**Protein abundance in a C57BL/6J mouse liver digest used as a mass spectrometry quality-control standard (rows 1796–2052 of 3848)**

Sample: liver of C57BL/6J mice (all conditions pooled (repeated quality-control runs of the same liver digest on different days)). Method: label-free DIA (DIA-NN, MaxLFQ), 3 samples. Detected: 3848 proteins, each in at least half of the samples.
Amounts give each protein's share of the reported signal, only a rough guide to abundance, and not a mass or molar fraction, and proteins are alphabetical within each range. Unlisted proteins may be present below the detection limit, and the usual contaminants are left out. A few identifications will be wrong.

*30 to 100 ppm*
symbol	protein
Aarsd1	Alanyl-tRNA editing protein Aarsd1
Abcb7	Iron-sulfur clusters transporter ABCB7, mitochondrial
Abcc3	ATP-binding cassette sub-family C member 3
Abcf2	ATP-binding cassette sub-family F member 2
Abhd16a	Phosphatidylserine lipase ABHD16A
Acot2	Acyl-coenzyme A thioesterase 2, mitochondrial
Acsf3	Malonate--CoA ligase ACSF3, mitochondrial
Acsl4	Long-chain-fatty-acid--CoA ligase 4
Actr1a	Alpha-centractin
Adrm1	Proteasomal ubiquitin receptor ADRM1
Adsl	Adenylosuccinate lyase
Agpat3	1-acyl-sn-glycerol-3-phosphate acyltransferase gamma
Ahcyl2	Putative adenosylhomocysteinase 3
Alg5	Dolichyl-phosphate beta-glucosyltransferase
Ambp	Protein AMBP
Ap3b1	AP-3 complex subunit beta-1
Apoh	Beta-2-glycoprotein 1
Arfgap2	ADP-ribosylation factor GTPase-activating protein 2
Arpc1a	Actin-related protein 2/3 complex subunit 1A
Atp6v1g1	V-type proton ATPase subunit G 1
Azgp1	Zinc-alpha-2-glycoprotein
Bag6	Large proline-rich protein BAG6
Bax	Apoptosis regulator BAX
Bche	Cholinesterase
Bola2	BolA-like protein 2
Btd	Biotinidase
C4b	Complement C4-B
Capns1	Calpain small subunit 1
Casp6	Caspase-6
Cavin2	Caveolae-associated protein 2
Cd36	Platelet glycoprotein 4
Cd47	Leukocyte surface antigen CD47
Cd82	CD82 antigen
Cdk5rap3	CDK5 regulatory subunit-associated protein 3
Cdo1	Cysteine dioxygenase type 1
Celf1	CUGBP Elav-like family member 1
Chp1	Calcineurin B homologous protein 1
Clint1	Clathrin interactor 1
Clmn	Calmin
Clptm1	Putative lipid scramblase CLPTM1
Coa3	Cytochrome c oxidase assembly factor 3 homolog, mitochondrial
Colgalt1	Procollagen galactosyltransferase 1
Copg2	Coatomer subunit gamma-2
Cops3	COP9 signalosome complex subunit 3
Cops6	COP9 signalosome complex subunit 6
Cops7a	COP9 signalosome complex subunit 7a
Cops8	COP9 signalosome complex subunit 8
Coq3	Ubiquinone biosynthesis O-methyltransferase, mitochondrial
Coro7	Coronin-7
Ctsl	Procathepsin L
Ctss	Cathepsin S
Cul1	Cullin-1
Cul2	Cullin-2
Cxadr	Coxsackievirus and adenovirus receptor homolog
Cygb	Cytoglobin
Cyp2j6	Cytochrome P450 2J6
Dbnl	Drebrin-like protein
Dcaf11	DDB1- and CUL4-associated factor 11
Dcaf8	DDB1- and CUL4-associated factor 8
Dcn	Decorin
Dctn1	Dynactin subunit 1
Ddx19a	ATP-dependent RNA helicase DDX19A
Dgat1	Diacylglycerol O-acyltransferase 1
Dhrs7b	Dehydrogenase/reductase SDR family member 7B
Diaph1	Protein diaphanous homolog 1
Dusp3	Dual specificity protein phosphatase 3
Eef1e1	Eukaryotic translation elongation factor 1 epsilon-1
Efhd2	EF-hand domain-containing protein D2
Eif1a	Eukaryotic translation initiation factor 1A
Eif3m	Eukaryotic translation initiation factor 3 subunit M
Eif4e	Eukaryotic translation initiation factor 4E
Emc3	ER membrane protein complex subunit 3
Emc8	ER membrane protein complex subunit 8
Emilin1	EMILIN-1
Eml2	Echinoderm microtubule-associated protein-like 2
Enpp1	Ectonucleotide pyrophosphatase/phosphodiesterase family member 1
Epb41	Protein 4.1
Eps15	Epidermal growth factor receptor substrate 15
Ergic1	Endoplasmic reticulum-Golgi intermediate compartment protein 1
Etfrf1	Electron transfer flavoprotein regulatory factor 1
Etnk2	Ethanolamine kinase 2
FAM120A	Constitutive coactivator of PPAR-gamma-like protein 1
Fam234a	Protein FAM234A
Fdft1	Squalene synthase
Fhit	Bis(5'-adenosyl)-triphosphatase
Fkbp11	Peptidyl-prolyl cis-trans isomerase FKBP11
Flad1	FAD synthase
Flnc	Filamin-C
Flot1	Flotillin-1
Fmo2	Dimethylaniline monooxygenase [N-oxide-forming] 2
Ftl1	Ferritin light chain 1
Fubp1	Far upstream element-binding protein 1
Fxn	Frataxin, mitochondrial
Gar1	H/ACA ribonucleoprotein complex subunit 1
Glb1	Beta-galactosidase
Gmfb	Glia maturation factor beta
Gnaq	Guanine nucleotide-binding protein G(q) subunit alpha
Gnas	Guanine nucleotide-binding protein G(s) subunit alpha isoforms short
Gorasp2	Golgi reassembly-stacking protein 2
Gpx3	Glutathione peroxidase 3
Gyg1	Glycogenin-1
H2-Q10	H-2 class I histocompatibility antigen, Q10 alpha chain
Hao2	2-Hydroxyacid oxidase 2
Hdhd5	Haloacid dehalogenase-like hydrolase domain-containing 5
Hgs	Hepatocyte growth factor-regulated tyrosine kinase substrate
Hmox2	Heme oxygenase 2
Hnrnpul1	Heterogeneous nuclear ribonucleoprotein U-like protein 1
Hspa4l	Heat shock 70 kDa protein 4L
Hspb8	Heat shock protein beta-8
Htra2	Serine protease HTRA2, mitochondrial
Icam1	Intercellular adhesion molecule 1
Idnk	Probable gluconokinase
Ifi35	Interferon-induced 35 kDa protein homolog
Ifitm3	Interferon-induced transmembrane protein 3
Igbp1	Immunoglobulin-binding protein 1
Ighg1	Ig gamma-1 chain C region secreted form
Ilf2	Interleukin enhancer-binding factor 2
Ilvbl	2-hydroxyacyl-CoA lyase 2
Insr	Insulin receptor
Ipo7	Importin-7
Isca2	Iron-sulfur cluster assembly 2 homolog, mitochondrial
Itga5	Integrin alpha-5
L3hypdh	Trans-L-3-hydroxyproline dehydratase
Larp1	La-related protein 1
Lclat1	Lysocardiolipin acyltransferase 1
Ldhb	L-lactate dehydrogenase B chain
Lpin1	Phosphatidate phosphatase LPIN1
Lrrc47	Leucine-rich repeat-containing protein 47
Lsm8	U6 snRNA-associated Sm-like protein LSm8
Lsr	Lipolysis-stimulated lipoprotein receptor
Luc7l2	Putative RNA-binding protein Luc7-like 2
Lypla2	Acyl-protein thioesterase 2
Magi1	Membrane-associated guanylate kinase, WW and PDZ domain-containing protein 1
Magoh	Protein mago nashi homolog
Maip1	m-AAA protease-interacting protein 1, mitochondrial
Mapre1	Microtubule-associated protein RP/EB family member 1
Marchf5	E3 ubiquitin-protein ligase MARCHF5
Mat2b	Methionine adenosyltransferase 2 subunit beta
Mbl1	Mannose-binding protein A
Mdp1	Magnesium-dependent phosphatase 1
Mesd	LRP chaperone MESD
Mrpl16	Large ribosomal subunit protein uL16m
Mrpl21	Large ribosomal subunit protein bL21m
Mrpl22	Large ribosomal subunit protein uL22m
Mrpl37	Large ribosomal subunit protein mL37
Mrpl45	Large ribosomal subunit protein mL45
Mrpl58	Large ribosomal subunit protein mL62
Mrpl9	Large ribosomal subunit protein bL9m
Mrps15	Small ribosomal subunit protein uS15m
Mrps2	Small ribosomal subunit protein uS2m
Mrps22	Small ribosomal subunit protein mS22
Mrps24	Small ribosomal subunit protein uS3m
Mrrf	Ribosome-recycling factor, mitochondrial
Mvd	Diphosphomevalonate decarboxylase
Mycbp	c-Myc-binding protein
Myo6	Unconventional myosin-VI
Nagk	N-acetyl-D-glucosamine kinase
Nans	N-acetylneuraminate-9-phosphate synthase
Nceh1	Neutral cholesterol ester hydrolase 1
Nipsnap2	Protein NipSnap homolog 2
Nolc1	Nucleolar and coiled-body phosphoprotein 1
Nop16	Nucleolar protein 16
Nop58	Nucleolar protein 58
Npc1	NPC intracellular cholesterol transporter 1
Npepps	Puromycin-sensitive aminopeptidase
Nptn	Neuroplastin
Nrdc	Nardilysin
Nudt12	NAD-capped RNA hydrolase NUDT12
Nudt21	Cleavage and polyadenylation specificity factor subunit 5
Nudt5	ADP-sugar pyrophosphatase
Osbp	Oxysterol-binding protein 1
Oxsr1	Serine/threonine-protein kinase OSR1
Pabpn1	Polyadenylate-binding protein 2
Pak2	Serine/threonine-protein kinase PAK 2
Paqr9	Membrane progesterone receptor epsilon
Parp9	Protein mono-ADP-ribosyltransferase PARP9
Pdxdc1	Pyridoxal-dependent decarboxylase domain-containing protein 1
Pex14	Peroxisomal membrane protein PEX14
Pex5	Peroxisomal targeting signal 1 receptor
Pgm3	Phosphoacetylglucosamine mutase
Phkg2	Phosphorylase b kinase gamma catalytic chain, liver/testis isoform
Phpt1	14 kDa phosphohistidine phosphatase
Pik3ap1	Phosphoinositide 3-kinase adapter protein 1
Pitpna	Phosphatidylinositol transfer protein alpha isoform
Plaa	Phospholipase A-2-activating protein
Plin3	Perilipin-3
Pnpt1	Polyribonucleotide nucleotidyltransferase 1, mitochondrial
Pon2	Serum paraoxonase/arylesterase 2
Ppt1	Palmitoyl-protein thioesterase 1
Prkaa2	5'-AMP-activated protein kinase catalytic subunit alpha-2
Prkab1	5'-AMP-activated protein kinase subunit beta-1
Prpsap1	Phosphoribosyl pyrophosphate synthase-associated protein 1
Pxmp4	Peroxisomal membrane protein 4
Q8VE95	UPF0598 protein C8orf82 homolog
Rab8a	Ras-related protein Rab-8A
Rae1	mRNA export factor
Ranbp3	Ran-binding protein 3
Rbm14	RNA-binding protein 14
Rbm3	RNA-binding protein 3
Rbm8a	RNA-binding protein 8A
Rcc1	Regulator of chromosome condensation
Rdh14	Retinol dehydrogenase 14
Rhot2	Mitochondrial Rho GTPase 2
Ric8a	Chaperone Ric-8A
Rnaset2a/Rnaset2b	Ribonuclease T2-A
Rnf213	E3 ubiquitin-protein ligase RNF213
Rpl28	Large ribosomal subunit protein eL28
Rpl36a	Large ribosomal subunit protein eL42
Rragc	Ras-related GTP-binding protein C
Rsu1	Ras suppressor protein 1
Scfd1	Sec1 family domain-containing protein 1
Sco1	Protein SCO1 homolog, mitochondrial
Sdf2	Stromal cell-derived factor 2
Sec16b	Protein transport protein Sec16B
Sec23b	Protein transport protein Sec23B
Sec23ip	SEC23-interacting protein
Sec61g	Protein transport protein Sec61 subunit gamma
Serpinh1	Serpin H1
Slc25a16	Solute carrier family 25 member 16
Slc26a1	Sulfate anion transporter 1
Slc38a4	Sodium-coupled neutral amino acid transporter 4
Slirp	SRA stem-loop-interacting RNA-binding protein, mitochondrial
Slk	STE20-like serine/threonine-protein kinase
Smap2	Stromal membrane-associated protein 2
Snrnp200	U5 small nuclear ribonucleoprotein 200 kDa helicase
Snrnp40	U5 small nuclear ribonucleoprotein 40 kDa protein
Snrpa	U1 small nuclear ribonucleoprotein A
Snx1	Sorting nexin-1
Snx9	Sorting nexin-9
Srp54	Signal recognition particle subunit SRP54
Srr	Serine racemase
Stat3	Signal transducer and activator of transcription 3
Tbl2	Transducin beta-like protein 2
Tfr2	Transferrin receptor protein 2
Thtpa	Thiamine-triphosphatase
Timm23	Mitochondrial import inner membrane translocase subunit Tim23
Tjp1	Tight junction protein 1
Tjp2	Tight junction protein 2
Tmem214	Transmembrane protein 214
Tnpo1	Transportin-1
Tor1a	Torsin-1A
Tor1aip1	Torsin-1A-interacting protein 1
Tubb6	Tubulin beta-6 chain
Uap1l1	UDP-N-acetylhexosamine pyrophosphorylase-like protein 1
Uba5	Ubiquitin-like modifier-activating enzyme 5
Ube2m	NEDD8-conjugating enzyme Ubc12
Ubr4	E3 ubiquitin-protein ligase UBR4
Usp10	Ubiquitin carboxyl-terminal hydrolase 10
Usp4	Ubiquitin carboxyl-terminal hydrolase 4
Usp9x	Ubiquitin carboxyl-terminal hydrolase 9X
Vps25	Vacuolar protein-sorting-associated protein 25
Vps26b	Vacuolar protein sorting-associated protein 26B
Vps52	Vacuolar protein sorting-associated protein 52 homolog
Wdr43	WD repeat-containing protein 43
Xpnpep1	Xaa-Pro aminopeptidase 1
Xpo1	Exportin-1
Yap1	Transcriptional coactivator YAP1